== Membrane protein, putative (SAOUHSC_00200), Staphylococcus aureus ==

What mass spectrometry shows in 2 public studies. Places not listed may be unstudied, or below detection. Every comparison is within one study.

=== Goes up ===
- monensin-resistant mutant 2 vs susceptible parent strain [Staphylococcus aureus USA300 JE2 strains grown in Mueller-Hinton broth]: 2.6× (n=2)
- monensin-resistant mutant 3 vs susceptible parent strain [Staphylococcus aureus USA300 JE2 strains grown in Mueller-Hinton broth]: 2.2× (n=2)
- monensin-resistant mutant 4 vs susceptible parent strain [Staphylococcus aureus USA300 JE2 strains grown in Mueller-Hinton broth]: 2.5× (n=2)

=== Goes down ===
- 3.13 µM I16 vs DMSO, exponential phase [Staphylococcus aureus NCTC 8325 cultures in exponential growth phase]: 1.6× (n=3)